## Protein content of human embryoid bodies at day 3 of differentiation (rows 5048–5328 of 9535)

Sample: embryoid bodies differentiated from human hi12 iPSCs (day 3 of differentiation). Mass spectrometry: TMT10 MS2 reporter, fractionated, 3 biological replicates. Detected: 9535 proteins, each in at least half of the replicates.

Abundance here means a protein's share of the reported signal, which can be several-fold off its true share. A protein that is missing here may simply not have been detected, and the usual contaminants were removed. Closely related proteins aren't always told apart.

- SREK1IP1 (Protein SREK1IP1) — 39 ppm
- SHARPIN (Sharpin) — 39 ppm
- TRIM6-TRIM34 (RING-type E3 ubiquitin transferase) — 39 ppm
- CD47 (Leukocyte surface antigen CD47) — 39 ppm
- CTNNAL1 (Alpha-catulin) — 39 ppm
- PCIF1 (mRNA (2'-O-methyladenosine-N(6)-)-methyltransferase) — 39 ppm
- HGH1 (Protein HGH1 homolog) — 39 ppm
- FCHO2 (F-BAR domain only protein 2) — 39 ppm
- PACSIN1 (Protein kinase C and casein kinase substrate in neurons protein 1) — 39 ppm
- QSOX1 (Sulfhydryl oxidase 1) — 39 ppm
- TET1 (Methylcytosine dioxygenase TET1) — 39 ppm
- LGALS3 (Galectin-3) — 39 ppm
- GAB1 (GRB2-associated-binding protein 1) — 39 ppm
- CDCA3 (Cell division cycle-associated protein 3) — 39 ppm
- TRAF4 (TNF receptor-associated factor 4) — 39 ppm
- SIPA1 (Signal-induced proliferation-associated protein 1) — 39 ppm
- MAPKAP1 (Target of rapamycin complex 2 subunit MAPKAP1) — 39 ppm
- GPM6B (Glycoprotein M6B) — 39 ppm
- ATP6V0C (V-type proton ATPase 16 kDa proteolipid subunit c) — 39 ppm
- OXR1 (Oxidation resistance protein 1) — 39 ppm
- PDSS2 (All trans-polyprenyl-diphosphate synthase PDSS2) — 39 ppm
- POLR1F (DNA-directed RNA polymerase I subunit RPA43) — 39 ppm
- NKAP (NF-kappa-B-activating protein) — 39 ppm
- TSEN54 (tRNA-splicing endonuclease subunit Sen54) — 39 ppm
- NUS1 (Dehydrodolichyl diphosphate synthase complex subunit NUS1) — 39 ppm
- PARL (Presenilin-associated rhomboid-like protein, mitochondrial) — 39 ppm
- CAMKK2 (Calcium/calmodulin-dependent protein kinase kinase 2) — 39 ppm
- CACHD1 (VWFA and cache domain-containing protein 1) — 39 ppm
- GNB2 (Guanine nucleotide-binding protein G(I)/G(S)/G(T) subunit beta-2) — 39 ppm
- DDX59 (Probable ATP-dependent RNA helicase DDX59) — 39 ppm
- PSRC1 (Proline/serine-rich coiled-coil protein 1) — 39 ppm
- OLFML3 (Olfactomedin-like protein 3) — 39 ppm
- EPB41L1 (Band 4.1-like protein 1) — 39 ppm
- BNC2 (Zinc finger protein basonuclin-2) — 39 ppm
- FAM3A (Protein FAM3A) — 39 ppm
- PANK2 (Pantothenate kinase 2, mitochondrial) — 39 ppm
- TSTD2 (Thiosulfate sulfurtransferase/rhodanese-like domain-containing protein 2) — 39 ppm
- SLC25A21 (Mitochondrial 2-oxodicarboxylate carrier) — 39 ppm
- MRPL4 (Large ribosomal subunit protein uL4m) — 39 ppm
- SDC2 (Syndecan-2) — 39 ppm
- TBCEL (Tubulin-specific chaperone cofactor E-like protein) — 39 ppm
- RNF25 (E3 ubiquitin-protein ligase RNF25) — 39 ppm
- NQO2 (Ribosyldihydronicotinamide dehydrogenase [quinone]) — 39 ppm
- KIT (Mast/stem cell growth factor receptor Kit) — 39 ppm
- CPAP (Centrosomal P4.1-associated protein) — 39 ppm
- SDHC (Succinate dehydrogenase cytochrome b560 subunit, mitochondrial) — 39 ppm
- CASKIN2 (Caskin-2) — 39 ppm
- NADK (NAD kinase) — 39 ppm
- POLR2H (DNA-directed RNA polymerases I, II, and III subunit RPABC3) — 38 ppm
- GNAI1 (Guanine nucleotide-binding protein G(i) subunit alpha-1) — 38 ppm
- ACSL1 (Long-chain-fatty-acid--CoA ligase 1) — 38 ppm
- SLC29A1 (Equilibrative nucleoside transporter 1) — 38 ppm
- ACOT11 (Acyl-coenzyme A thioesterase 11) — 38 ppm
- MMGT1 (ER membrane protein complex subunit 5) — 38 ppm
- FAM135A (Protein FAM135A) — 38 ppm
- CD46 (Membrane cofactor protein) — 38 ppm
- PCTP (Phosphatidylcholine transfer protein) — 38 ppm
- CCDC71 (Coiled-coil domain-containing protein 71) — 38 ppm
- CARD11 (Caspase recruitment domain-containing protein 11) — 38 ppm
- ZFAND5 (AN1-type zinc finger protein 5) — 38 ppm
- LHPP (Phospholysine phosphohistidine inorganic pyrophosphate phosphatase) — 38 ppm
- NSUN6 (tRNA (cytosine(72)-C(5))-methyltransferase NSUN6) — 38 ppm
- ADPGK (ADP-dependent glucokinase) — 38 ppm
- ATN1 (Atrophin-1) — 38 ppm
- FPGS (Folylpolyglutamate synthase, mitochondrial) — 38 ppm
- CD276 (CD276 antigen) — 38 ppm
- METTL25 (Probable methyltransferase-like protein 25) — 38 ppm
- RP2 (Protein XRP2) — 38 ppm
- KIAA0930 (Uncharacterized protein KIAA0930) — 38 ppm
- CISD1 (CDGSH iron-sulfur domain-containing protein 1) — 38 ppm
- DCBLD2 (Discoidin, CUB and LCCL domain-containing protein 2) — 38 ppm
- TAF1B (TATA box-binding protein-associated factor RNA polymerase I subunit B) — 38 ppm
- ALAD (Delta-aminolevulinic acid dehydratase) — 38 ppm
- FAH (Fumarylacetoacetase) — 38 ppm
- SNX33 (Sorting nexin-33) — 38 ppm
- DR1 (Protein Dr1) — 38 ppm
- SRGAP1 (SLIT-ROBO Rho GTPase-activating protein 1) — 38 ppm
- ZNRD2 (Protein ZNRD2) — 38 ppm
- BCS1L (Mitochondrial chaperone BCS1) — 38 ppm
- CENPI (Centromere protein I) — 38 ppm
- REXO1 (RNA exonuclease 1 homolog) — 38 ppm
- SPINDOC (Spindlin interactor and repressor of chromatin-binding protein) — 38 ppm
- RNF14 (E3 ubiquitin-protein ligase RNF14) — 38 ppm
- TMEM126A (Transmembrane protein 126A) — 38 ppm
- SUCO (SUN domain-containing ossification factor) — 38 ppm
- BCL9 (B-cell CLL/lymphoma 9 protein) — 38 ppm
- FGFR2 (Fibroblast growth factor receptor 2) — 38 ppm
- CLTB (Clathrin light chain B) — 38 ppm
- PIGU (GPI-anchor transamidase component PIGU) — 38 ppm
- EI24 (Etoposide-induced protein 2.4 homolog) — 38 ppm
- PALB2 (Partner and localizer of BRCA2) — 38 ppm
- NR2F6 (Nuclear receptor subfamily 2 group F member 6) — 38 ppm
- SLC7A11 (Cystine/glutamate transporter) — 38 ppm
- COA3 (Cytochrome c oxidase assembly factor 3 homolog, mitochondrial) — 38 ppm
- CALCOCO2 (Calcium-binding and coiled-coil domain-containing protein 2) — 38 ppm
- DBI (Acyl-CoA-binding protein) — 38 ppm
- TOR3A (Torsin-3A) — 38 ppm
- SERPINE2 (Glia-derived nexin) — 38 ppm
- ING1 (Inhibitor of growth protein 1) — 38 ppm
- CIR1 (Corepressor interacting with RBPJ 1) — 37 ppm
- CRLF3 (Cytokine receptor-like factor 3) — 37 ppm
- TMEM9 (Proton-transporting V-type ATPase complex assembly regulator TMEM9) — 37 ppm
- VPS37A (Vacuolar protein sorting-associated protein 37A) — 37 ppm
- DEPDC1B (DEP domain-containing protein 1B) — 37 ppm
- SLC35B2 (Adenosine 3'-phospho 5'-phosphosulfate transporter 1) — 37 ppm
- XPNPEP3 (Xaa-Pro aminopeptidase 3) — 37 ppm
- CASTOR2 (Cytosolic arginine sensor for mTORC1 subunit 2) — 37 ppm
- THAP12 (52 kDa repressor of the inhibitor of the protein kinase) — 37 ppm
- COQ7 (NADPH-dependent 3-demethoxyubiquinone 3-hydroxylase, mitochondrial) — 37 ppm
- PAXX (Protein PAXX) — 37 ppm
- PJA2 (E3 ubiquitin-protein ligase Praja-2) — 37 ppm
- HSD11B2 (11-beta-hydroxysteroid dehydrogenase type 2) — 37 ppm
- SERF2 (Small EDRK-rich factor 2) — 37 ppm
- ICMT (Protein-S-isoprenylcysteine O-methyltransferase) — 37 ppm
- MTNAP1 (Mitochondrial nucleoid-associated protein 1) — 37 ppm
- SERPINI1 (Neuroserpin) — 37 ppm
- LDLRAP1 (Low density lipoprotein receptor adapter protein 1) — 37 ppm
- XYLT2 (Xylosyltransferase 2) — 37 ppm
- SLC38A2 (Sodium-coupled neutral amino acid symporter 2) — 37 ppm
- E2F5 (Transcription factor E2F5) — 37 ppm
- ABHD11 (sn-1-specific diacylglycerol lipase ABHD11) — 37 ppm
- RSRC1 (Serine/Arginine-related protein 53) — 37 ppm
- COA1 (Cytochrome c oxidase assembly factor 1 homolog) — 37 ppm
- ERG28 (Ergosterol biosynthetic protein 28 homolog) — 37 ppm
- SNAP47 (Synaptosomal-associated protein 47) — 37 ppm
- ARHGEF12 (Rho guanine nucleotide exchange factor 12) — 37 ppm
- VAMP3 (Vesicle-associated membrane protein 3) — 37 ppm
- NHSL1 (NHS-like protein 1) — 37 ppm
- PET100 (Protein PET100 homolog, mitochondrial) — 37 ppm
- ARL6IP4 (ADP-ribosylation factor-like protein 6-interacting protein 4) — 37 ppm
- ZBTB8OS (Protein archease) — 37 ppm
- TBCK (TBC domain-containing protein kinase-like protein) — 37 ppm
- SLC25A19 (Mitochondrial thiamine pyrophosphate carrier) — 37 ppm
- TBC1D22A (TBC1 domain family member 22A) — 37 ppm
- MPG (DNA-3-methyladenine glycosylase) — 37 ppm
- ZFP36L2 (mRNA decay activator protein ZFP36L2) — 37 ppm
- FKBP2 (Peptidyl-prolyl cis-trans isomerase FKBP2) — 37 ppm
- NSMCE4A (Non-structural maintenance of chromosomes element 4 homolog A) — 37 ppm
- NME1 (Nucleoside diphosphate kinase A) — 37 ppm
- SEC61A2 (Protein transport protein Sec61 subunit alpha isoform 2) — 37 ppm
- MNAT1 (CDK-activating kinase assembly factor MAT1) — 37 ppm
- SIRT3 (Sirtuin 3) — 37 ppm
- TEAD3 (Transcriptional enhancer factor TEF-5) — 37 ppm
- LIMCH1 (LIM and calponin homology domains-containing protein 1) — 37 ppm
- TYRO3 (Tyrosine-protein kinase receptor TYRO3) — 37 ppm
- WDR37 (WD repeat-containing protein 37) — 37 ppm
- TIAM1 (Rho guanine nucleotide exchange factor TIAM1) — 37 ppm
- SLC25A4 (ADP/ATP translocase 1) — 37 ppm
- SYNGR2 (Synaptogyrin-2) — 37 ppm
- CRELD1 (Protein disulfide isomerase CRELD1) — 37 ppm
- CCDC97 (Coiled-coil domain-containing protein 97) — 37 ppm
- CBFB (Core-binding factor subunit beta) — 37 ppm
- PHRF1 (PHD and RING finger domain-containing protein 1) — 37 ppm
- TWNK (Twinkle mtDNA helicase) — 37 ppm
- COMMD4 (COMM domain-containing protein 4) — 37 ppm
- BDH1 (D-beta-hydroxybutyrate dehydrogenase, mitochondrial) — 36 ppm
- GALE (UDP-glucose 4-epimerase) — 36 ppm
- CIZ1 (CDKN1A interacting zinc finger protein 1) — 36 ppm
- HDGFL3 (Hepatoma-derived growth factor-related protein 3) — 36 ppm
- NUDT15 (Nucleotide triphosphate diphosphatase NUDT15) — 36 ppm
- UBE2E1 (Ubiquitin-conjugating enzyme E2 E1) — 36 ppm
- BLTP3A (Bridge-like lipid transfer protein family member 3A) — 36 ppm
- ZNF8 (Zinc finger protein 8) — 36 ppm
- ENOSF1 (Mitochondrial enolase superfamily member 1) — 36 ppm
- ABCC4 (ATP-binding cassette sub-family C member 4) — 36 ppm
- NYNRIN (Protein NYNRIN) — 36 ppm
- TMLHE (Trimethyllysine dioxygenase, mitochondrial) — 36 ppm
- FAM83G (Protein FAM83G) — 36 ppm
- MMTAG2 (Multiple myeloma tumor-associated protein 2) — 36 ppm
- PRUNE1 (Exopolyphosphatase PRUNE1) — 36 ppm
- MRPS11 (Small ribosomal subunit protein uS11m) — 36 ppm
- CENPM (Centromere protein M) — 36 ppm
- SLC30A7 (Zinc transporter 7) — 36 ppm
- CNOT11 (CCR4-NOT transcription complex subunit 11) — 36 ppm
- TAP2 (Antigen peptide transporter 2) — 36 ppm
- UBAP1 (Ubiquitin-associated protein 1) — 36 ppm
- GRPR (Gastrin-releasing peptide receptor) — 36 ppm
- SNAPIN (SNARE-associated protein Snapin) — 36 ppm
- HECTD4 (Probable E3 ubiquitin-protein ligase HECTD4) — 36 ppm
- MCL1 (Induced myeloid leukemia cell differentiation protein Mcl-1) — 36 ppm
- ZFYVE21 (Zinc finger FYVE domain-containing protein 21) — 36 ppm
- MRPL14 (Large ribosomal subunit protein uL14m) — 36 ppm
- GFER (FAD-linked sulfhydryl oxidase ALR) — 36 ppm
- TOR1B (Torsin-1B) — 36 ppm
- KAT14 (Cysteine-rich protein 2-binding protein) — 36 ppm
- CDK18 (Cyclin-dependent kinase 18) — 36 ppm
- ZNF655 (Zinc finger protein 655) — 36 ppm
- STK11IP (Serine/threonine-protein kinase 11-interacting protein) — 36 ppm
- RASSF2 (Ras association domain-containing protein 2) — 36 ppm
- TUBGCP4 (Gamma-tubulin complex component 4) — 36 ppm
- PPP1R2/PPP1R2B (Protein phosphatase inhibitor 2) — 36 ppm
- FGFR1OP2 (FGFR1 oncogene partner 2) — 36 ppm
- BOLA2 (BolA-like protein 2) — 36 ppm
- NDUFB3 (NADH dehydrogenase [ubiquinone] 1 beta subcomplex subunit 3) — 36 ppm
- LZTS2 (Leucine zipper putative tumor suppressor 2) — 36 ppm
- SORBS2 (Sorbin and SH3 domain containing 2) — 36 ppm
- PMF1 (Polyamine-modulated factor 1) — 36 ppm
- USP54 (Ubiquitin carboxyl-terminal hydrolase 54) — 36 ppm
- JADE2 (E3 ubiquitin-protein ligase Jade-2) — 36 ppm
- TSHZ3 (Teashirt homolog 3) — 36 ppm
- COMMD10 (COMM domain-containing protein 10) — 36 ppm
- TMEM97 (Sigma intracellular receptor 2) — 36 ppm
- GMNN (Geminin) — 36 ppm
- PICK1 (PRKCA-binding protein) — 36 ppm
- INTS15 (Integrator complex subunit 15) — 36 ppm
- MVK (Mevalonate kinase) — 36 ppm
- PRKCB (Protein kinase C beta type) — 36 ppm
- INTS5 (Integrator complex subunit 5) — 36 ppm
- BNIP2 (BCL2/adenovirus E1B 19 kDa protein-interacting protein 2) — 36 ppm
- NAA40 (N-alpha-acetyltransferase 40) — 36 ppm
- P3H4 (Endoplasmic reticulum protein SC65) — 36 ppm
- KBTBD4 (Kelch repeat and BTB domain-containing protein 4) — 36 ppm
- MRPS12 (Small ribosomal subunit protein uS12m) — 36 ppm
- MSL1 (Male-specific lethal 1 homolog) — 36 ppm
- ISOC1 (Isochorismatase domain-containing protein 1) — 36 ppm
- LRIG2 (Leucine-rich repeats and immunoglobulin-like domains protein 2) — 35 ppm
- SRPX (Sushi repeat-containing protein SRPX) — 35 ppm
- MED29 (Mediator of RNA polymerase II transcription subunit 29) — 35 ppm
- RNASEH2C (Ribonuclease H2 subunit C) — 35 ppm
- ARHGAP26 (Rho GTPase-activating protein 26) — 35 ppm
- NR6A1 (Nuclear receptor subfamily 6 group A member 1) — 35 ppm
- SHCBP1 (SHC SH2 domain-binding protein 1) — 35 ppm
- QPCTL (Glutaminyl-peptide cyclotransferase-like protein) — 35 ppm
- MACROD1 (ADP-ribose glycohydrolase MACROD1) — 35 ppm
- SLC25A15 (Mitochondrial ornithine transporter 1) — 35 ppm
- RPL22L1 (Ribosomal protein eL22-like) — 35 ppm
- ZNF850 (Zinc finger protein 850) — 35 ppm
- NDUFB8 (NADH dehydrogenase [ubiquinone] 1 beta subcomplex subunit 8, mitochondrial) — 35 ppm
- KGD4 (Alpha-ketoglutarate dehydrogenase component 4) — 35 ppm
- LNPEP (Leucyl-cystinyl aminopeptidase) — 35 ppm
- ZNF845 (Zinc finger protein 845) — 35 ppm
- DIP2A (Disco-interacting protein 2 homolog A) — 35 ppm
- TUBGCP6 (Gamma-tubulin complex component 6) — 35 ppm
- EML2 (Echinoderm microtubule-associated protein-like 2) — 35 ppm
- TRAM1 (Translocating chain-associated membrane protein 1) — 35 ppm
- SUOX (Sulfite oxidase, mitochondrial) — 35 ppm
- CHP1 (Calcineurin B homologous protein 1) — 35 ppm
- LDHD (Probable D-lactate dehydrogenase, mitochondrial) — 35 ppm
- HS1BP3 (HCLS1-binding protein 3) — 35 ppm
- PRPF40B (Pre-mRNA-processing factor 40 homolog B) — 35 ppm
- PEX3 (Peroxisomal biogenesis factor 3) — 35 ppm
- IP6K1 (Inositol hexakisphosphate kinase 1) — 35 ppm
- RHBDF2 (Inactive rhomboid protein 2) — 35 ppm
- KIF21B (Kinesin-like protein KIF21B) — 35 ppm
- DYNLRB1 (Dynein light chain roadblock-type 1) — 35 ppm
- ISCA2 (Iron-sulfur cluster assembly 2 homolog, mitochondrial) — 35 ppm
- RPS6KA3 (Ribosomal protein S6 kinase alpha-3) — 35 ppm
- GABARAPL2 (Gamma-aminobutyric acid receptor-associated protein-like 2) — 35 ppm
- BCAS3 (BCAS3 microtubule associated cell migration factor) — 35 ppm
- TTC9 (Tetratricopeptide repeat protein 9A) — 35 ppm
- MGMT (Methylated-DNA--protein-cysteine methyltransferase) — 35 ppm
- CMBL (Carboxymethylenebutenolidase homolog) — 35 ppm
- COMMD9 (COMM domain-containing protein 9) — 35 ppm
- GALNT17 (Polypeptide N-acetylgalactosaminyltransferase 17) — 35 ppm
- ARHGAP42 (Rho GTPase-activating protein 42) — 35 ppm
- STK39 (STE20/SPS1-related proline-alanine-rich protein kinase) — 35 ppm
- FASTKD3 (FAST kinase domain-containing protein 3, mitochondrial) — 35 ppm
- NAT1 (Arylamine N-acetyltransferase 1) — 35 ppm
- VKORC1 (Vitamin K epoxide reductase complex subunit 1) — 35 ppm
- NDUFB4 (NADH dehydrogenase [ubiquinone] 1 beta subcomplex subunit 4) — 35 ppm
- AFG1L (AFG1-like ATPase) — 35 ppm
- MIS12 (Protein MIS12 homolog) — 34 ppm
- RAB2B (Ras-related protein Rab-2B) — 34 ppm
- TSEN2 (tRNA-splicing endonuclease subunit Sen2) — 34 ppm
- EXOC6 (Exocyst complex component 6) — 34 ppm
- TRIM36 (E3 ubiquitin-protein ligase TRIM36) — 34 ppm
- PTMS (Parathymosin) — 34 ppm
- ASAP1 (Arf-GAP with SH3 domain, ANK repeat and PH domain-containing protein 1) — 34 ppm
- KCMF1 (E3 ubiquitin-protein ligase KCMF1) — 34 ppm
- ZFAND6 (AN1-type zinc finger protein 6) — 34 ppm
- ATG4B (Cysteine protease ATG4B) — 34 ppm
- TAF7 (Transcription initiation factor TFIID subunit 7) — 34 ppm
- NABP2 (SOSS complex subunit B1) — 34 ppm
- FAM114A1 (Protein NOXP20) — 34 ppm
- USP1 (Ubiquitin carboxyl-terminal hydrolase 1) — 34 ppm
- RBM41 (RNA-binding protein 41) — 34 ppm
- REL (Proto-oncogene c-Rel) — 34 ppm
- ERI3 (ERI1 exoribonuclease 3) — 34 ppm
- GCAT (2-amino-3-ketobutyrate coenzyme A ligase, mitochondrial) — 34 ppm
- SORBS3 (Vinexin) — 34 ppm
- GK/GK3 (Glycerol kinase) — 34 ppm